Mycolicibacterium smegmatis rpsN – Small ribosomal subunit protein uS14A

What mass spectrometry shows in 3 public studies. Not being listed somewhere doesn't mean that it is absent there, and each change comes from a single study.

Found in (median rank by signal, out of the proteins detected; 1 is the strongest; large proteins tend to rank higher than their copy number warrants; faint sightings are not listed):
- cultured cells; #300 of 3600 (3 studies, 82 to 700)

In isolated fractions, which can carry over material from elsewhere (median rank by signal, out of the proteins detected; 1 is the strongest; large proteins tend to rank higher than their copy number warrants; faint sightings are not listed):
- cultured cells, ribosomes; #45 of 3100 (1 study)

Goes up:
- zinc-limited vs zinc-replete medium [Mycolicibacterium smegmatis mc2155 wild-type cultures]: quantified only in WT zinc-limited (n=3)
- altRP complement vs ΔaltRP mutant, both zinc-limited [Mycolicibacterium smegmatis mc2155 altRP deletion mutant complemented with altRP in trans cultures vs Mycolicibacterium smegmatis mc2155 altRP operon deletion mutant cultures]: quantified only in Complement zinc-limited (n=3)

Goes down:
- ΔaltRP mutant vs wild type, both zinc-limited [Mycolicibacterium smegmatis mc2155 altRP operon deletion mutant cultures vs Mycolicibacterium smegmatis mc2155 wild-type cultures]: quantified only in WT zinc-limited (n=3)
- ΔaltRP deletion vs ΔaltRP complemented with the altRP operon, zinc-limited [cell lysates of Mycolicibacterium smegmatis mc2155 cultured in Sauton's medium without zinc supplementation]: quantified only in complemented (n=5)